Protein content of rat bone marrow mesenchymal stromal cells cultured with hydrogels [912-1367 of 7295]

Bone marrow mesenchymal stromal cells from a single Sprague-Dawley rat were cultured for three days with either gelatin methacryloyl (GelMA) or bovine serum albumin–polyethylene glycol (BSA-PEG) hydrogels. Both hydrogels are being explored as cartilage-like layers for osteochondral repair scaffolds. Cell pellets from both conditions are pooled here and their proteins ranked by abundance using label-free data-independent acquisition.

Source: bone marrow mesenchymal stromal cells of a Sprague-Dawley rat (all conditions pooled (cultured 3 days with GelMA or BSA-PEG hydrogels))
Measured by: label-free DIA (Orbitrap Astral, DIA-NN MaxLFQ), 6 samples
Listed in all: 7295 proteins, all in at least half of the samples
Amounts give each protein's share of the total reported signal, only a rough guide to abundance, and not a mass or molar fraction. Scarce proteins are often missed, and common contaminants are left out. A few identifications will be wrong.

Rpl29; 0.023%
Cd63; 0.023%
Psmc5; 0.023%
Psmc2; 0.023%
Actn2; 0.023%
Eif2s3y; 0.023%
Gstm7; 0.023%
Fscn1; 0.023%
Nedd8; 0.023%
ES1 protein homolog, mitochondrial (P56571); 0.023%
Supv3l1; 0.023%
Ilk; 0.023%
Tpt1-ps1; 0.023%
Ndufv3; 0.023%
Itgb5; 0.023%
Cisd1; 0.023%
Acot9; 0.023%
Arl1; 0.023%
Spta1; 0.023%
Mcu; 0.023%
Vps11; 0.023%
Rad23a; 0.023%
Snrpf; 0.022%
ENSRNOG00000067007; 0.022%
Dpep1; 0.022%
Taldo1; 0.022%
Mtpn; 0.022%
Tmem167a; 0.022%
Fh; 0.022%
Nnt; 0.022%
Fbll1; 0.022%
Rps10l3; 0.022%
Ewsr1; 0.022%
Slit3; 0.022%
AABR07049918.1; 0.022%
Dync1h1; 0.022%
Uso1; 0.022%
Tcerg1; 0.022%
Copa; 0.022%
Rps29; 0.022%
Cd44; 0.022%
Acadl; 0.022%
Man2a1; 0.022%
Slc25a1; 0.022%
Atl3; 0.022%
Snrpd1; 0.022%
Glo1; 0.022%
Ralb; 0.022%
Ehd4; 0.022%
Fxr2; 0.022%
ENSRNOG00000069456; 0.022%
Hk1; 0.022%
Gspt1; 0.022%
Glul; 0.022%
Col6a3; 0.021%
Ptk7; 0.021%
Sh3bgrl3; 0.021%
Ndufs6; 0.021%
Anxa4; 0.021%
Dnajb11; 0.021%
Ap2a1; 0.021%
Ilf3; 0.021%
Twf1; 0.021%
Aars1; 0.021%
Ptms; 0.021%
Hspa1l; 0.021%
Kras; 0.021%
Ndufs8; 0.021%
Ehbp1l1; 0.021%
Ndufb9; 0.021%
Sqor; 0.021%
Pofut2; 0.021%
Cap2; 0.021%
Hdgf; 0.021%
Des; 0.021%
Psmc1; 0.021%
Pdcd6ip; 0.021%
Pabpc4; 0.021%
Atic; 0.021%
Lamtor2; 0.021%
Tnc; 0.02%
Serpinb5; 0.02%
Bcat1; 0.02%
Bcat2; 0.02%
Lamtor1; 0.02%
Vwa5a; 0.02%
LOC108350839; 0.02%
Gpx1; 0.02%
Lnpep; 0.02%
Snrpd2; 0.02%
Ero1a; 0.02%
Macroh2a2; 0.02%
Slmap; 0.02%
Sap18; 0.02%
Bcap31; 0.02%
Tmed3; 0.02%
Slc7a5; 0.02%
Lrp6; 0.02%
Vcan; 0.02%
Uba1; 0.02%
Gna14; 0.02%
Parva; 0.02%
Septin8; 0.02%
U2af1; 0.02%
Psmb6; 0.02%
Rnpep; 0.02%
Esyt2; 0.02%
Atp5mg; 0.02%
Trip6; 0.02%
Lap3; 0.02%
Psmc6; 0.02%
Cox6a1; 0.02%
AABR07032392.1; 0.02%
Ap1b1; 0.02%
Gak; 0.02%
Atl3; 0.019%
Ndufs1; 0.019%
Rpl37; 0.019%
Safb2; 0.019%
Tomm20; 0.019%
A1i3; 0.019%
Btf3; 0.019%
Pdia5; 0.019%
Rad23b; 0.019%
Lrpap1; 0.019%
Ghitm; 0.019%
Otub1; 0.019%
Ifi30; 0.019%
Spcs3; 0.019%
Aimp1; 0.019%
Fhl1; 0.019%
Skp1; 0.019%
Snx12; 0.019%
Kng2; 0.019%
Nenf; 0.019%
Ndufa6; 0.019%
Map4k4; 0.019%
Niban1; 0.019%
Zbtb8os; 0.019%
Eno2; 0.019%
Map6; 0.019%
Dars1; 0.019%
Uap1; 0.019%
Kif3b; 0.019%
Hnrnpa0; 0.019%
Timm13; 0.019%
Kpna4; 0.019%
Cspg4; 0.019%
Eif4h; 0.019%
Ranbp1; 0.019%
Tmlhe; 0.019%
Nme1; 0.019%
Mtch2; 0.019%
Rtraf; 0.019%
Dync1li2; 0.019%
Psmc4; 0.019%
St13; 0.019%
Ssb; 0.019%
Fth1; 0.019%
Sdc2; 0.019%
Atp5hl1; 0.019%
Fkbp3; 0.019%
Psma2; 0.018%
Acaa2; 0.018%
Slc25a17; 0.018%
Timp2; 0.018%
Dnajc3; 0.018%
Pgm2; 0.018%
Nap1l4; 0.018%
Ctps1; 0.018%
Rpia; 0.018%
Dctn4; 0.018%
Gpnmb; 0.018%
Gpx8; 0.018%
Sec24d; 0.018%
Ndufa13; 0.018%
Mtch2; 0.018%
Vamp3; 0.018%
Ddx19a; 0.018%
Etf1; 0.018%
Pdhx; 0.018%
Fkbp1a; 0.018%
Rps2; 0.018%
Arl6ip5; 0.018%
Niban2; 0.018%
Hspa1a/Hspa1b; 0.018%
P3h3; 0.018%
Ahcy; 0.018%
Ergic1; 0.018%
Snrpa; 0.018%
Hpcal1; 0.018%
Eif4e; 0.018%
Sorbs2; 0.018%
Stip1; 0.018%
Selenof; 0.018%
Sh3bgrl1; 0.018%
Dpp3; 0.018%
Idh3B; 0.018%
Bst1; 0.017%
Atp1b1; 0.017%
Tmem263; 0.017%
Ppp2cb; 0.017%
Fkbp11; 0.017%
Stoml2; 0.017%
Cfap20; 0.017%
Rer1; 0.017%
Mrps27; 0.017%
Parva; 0.017%
Sntb2; 0.017%
Copg1; 0.017%
Prmt1; 0.017%
Cryab; 0.017%
Ndufb10; 0.017%
Nutf2; 0.017%
Snrpd2; 0.017%
Arsa; 0.017%
Icam1; 0.017%
Gpc4; 0.017%
Hadh; 0.017%
Hkdc1; 0.017%
Cyc1; 0.017%
Sarnp; 0.017%
Atp5mf; 0.017%
Nradd; 0.017%
Cav2; 0.017%
Loxl3; 0.017%
Ap1m1; 0.017%
Cbr1l2; 0.017%
Fkbp5; 0.017%
Ube2d3; 0.017%
Atp5if1; 0.017%
Rpl36l3; 0.017%
Tmx3; 0.017%
Eif3f; 0.017%
Itga5; 0.017%
Iars1; 0.017%
Asns; 0.017%
Vkorc1l1; 0.017%
Pa2g4; 0.017%
Sh3gl2; 0.016%
Prrc1; 0.016%
Elob; 0.016%
Fmo3; 0.016%
Fasn; 0.016%
Eif1; 0.016%
Rps12l12; 0.016%
Copb1; 0.016%
Nup205; 0.016%
Atxn10; 0.016%
Arfgap2; 0.016%
Ndufv1; 0.016%
Ube2i; 0.016%
Rab9a; 0.016%
Hp1bp3; 0.016%
Copb2; 0.016%
Cbx3; 0.016%
Rpl18a; 0.016%
Poglut3; 0.016%
Ppp1r12a; 0.016%
Ech1; 0.016%
Ndufa8; 0.016%
Mapre1; 0.016%
Coro1a; 0.016%
Hsd17b4; 0.016%
Ndufa7; 0.016%
Ndufa2; 0.016%
Vps26a; 0.016%
Spp1; 0.016%
Psmd13; 0.016%
Akap12; 0.016%
Nucb1; 0.016%
Dad1; 0.016%
Hsp90ab1-ps13; 0.016%
Ube2l3; 0.016%
Rab23; 0.016%
Yif1b; 0.016%
C19h1orf198; 0.016%
Psmb2; 0.016%
Fam120a; 0.016%
Ripor2; 0.016%
Eif2s2; 0.016%
Hsd17b12; 0.016%
Cyb5b; 0.016%
Chmp4b; 0.016%
Sumo1; 0.016%
Golga4; 0.016%
Sf3b1; 0.016%
Mmp11; 0.016%
Pakap; 0.016%
Slc25a11; 0.016%
Sf3b3; 0.016%
Diablol1; 0.016%
Pura; 0.016%
Tm9sf2; 0.016%
Ppt1; 0.016%
Btf3l4; 0.015%
Tm9sf4; 0.015%
LOC120094308; 0.015%
Col5a2; 0.015%
Nqo1; 0.015%
Nexn; 0.015%
Rpl10al1; 0.015%
Rbmxl2; 0.015%
Aifm1; 0.015%
Fermt2; 0.015%
Nomo1; 0.015%
Ctnnd1; 0.015%
Eif4a3; 0.015%
Esd; 0.015%
Psme1; 0.015%
Slc29a1; 0.015%
Lgmn; 0.015%
Abcb10; 0.015%
Psmb5; 0.015%
Aldh7a1; 0.015%
Arpc5l; 0.015%
Gsta3; 0.015%
Acadm; 0.015%
Arl8a; 0.015%
Dctn2; 0.015%
Atp6v1g1; 0.015%
Actr1b; 0.015%
Lamtor4; 0.015%
Arsb; 0.015%
Ufl1; 0.015%
Letm1; 0.015%
Rps20l3; 0.015%
Chchd3; 0.015%
Cbr1l3; 0.015%
AABR07004112.1; 0.015%
Serpinb6a; 0.015%
Tfrc; 0.015%
Api5; 0.015%
Hnrnph1; 0.015%
Hprt1; 0.015%
Rbms1; 0.015%
Adh5; 0.015%
Prkar2a; 0.015%
Psmd1; 0.015%
Fis1; 0.015%
Bag2; 0.015%
Dag1; 0.015%
Paics; 0.015%
Ahcyl1; 0.015%
Tmpo; 0.015%
Farsb; 0.015%
Ube2m; 0.015%
Ppa1; 0.015%
Hdgfl3; 0.015%
Rai14; 0.015%
Pea15; 0.015%
Rtcb-ps1; 0.015%
Rap2a; 0.015%
Thbs2; 0.015%
Lxn; 0.015%
Eps15l1; 0.015%
Eif3g; 0.015%
Ddx21; 0.015%
Rps8l3; 0.015%
Cst3; 0.015%
AABR07025928.1; 0.014%
Mvp; 0.014%
Sf3b2; 0.014%
Adk; 0.014%
Get3; 0.014%
Tspo; 0.014%
Naxe; 0.014%
Nsf; 0.014%
Gtf2i; 0.014%
Psat1; 0.014%
Ubr1; 0.014%
Cnbp; 0.014%
Ints5; 0.014%
Cand1; 0.014%
Nudt21; 0.014%
Dazap1; 0.014%
Hdhd2; 0.014%
Tln2; 0.014%
Adrm1; 0.014%
Mmp2; 0.014%
Pdgfrb; 0.014%
Psmd11; 0.014%
Cept1; 0.014%
Raly; 0.014%
Lars1; 0.014%
Ubtf; 0.014%
Mfsd1; 0.014%
Cdv3; 0.014%
Farp1; 0.014%
Galns; 0.014%
Faf2; 0.014%
Stk10; 0.014%
Cbr1l1; 0.014%
Eif3b; 0.014%
Eif3a; 0.014%
Bsg; 0.014%
Chchd2l3; 0.014%
Yars1; 0.014%
Ddx17; 0.014%
Mtdh; 0.014%
Lamc1; 0.014%
Ddx39a; 0.014%
Sdf2; 0.014%
Cbx1; 0.014%
Mybbp1a; 0.014%
Mt-atp8; 0.014%
Wars1; 0.014%
Glrx3; 0.014%
Atp6v1f; 0.014%
Grsf1; 0.014%
Epdr1; 0.014%
Pfdn6; 0.014%
Atp2a1; 0.014%
Ahcyl2; 0.014%
Acss3; 0.014%
Wdr43; 0.014%
Ndufb11; 0.014%
Arl3; 0.014%
Fstl1; 0.013%
Eif3j; 0.013%
Psmd14; 0.013%
Tas1r2; 0.013%
Kars1; 0.013%
Lypla1; 0.013%
Rab22a; 0.013%
Crip2l2; 0.013%
Vps35; 0.013%
Eif6; 0.013%
Fmo6; 0.013%
Col6a2; 0.013%
Cc2d1b; 0.013%
Srrt; 0.013%
Rpl36; 0.013%
Psmb3; 0.013%
Srrm2; 0.013%
Copz1; 0.013%
Kif5b; 0.013%
Trim56; 0.013%
Tomm22; 0.013%
Sacm1l; 0.013%
Celf1; 0.013%
Srp68; 0.013%
Glb1l; 0.013%
Auh; 0.013%
Copz2; 0.013%
Impdh2; 0.013%
Tp53bp1; 0.013%
Plrg1; 0.013%
Usp14; 0.013%
Tnks1bp1; 0.013%
Fuca2; 0.013%
Ctnna1; 0.013%
Rbm8a; 0.013%
Arap1; 0.013%
Pfdn5; 0.013%
Plxnb2; 0.013%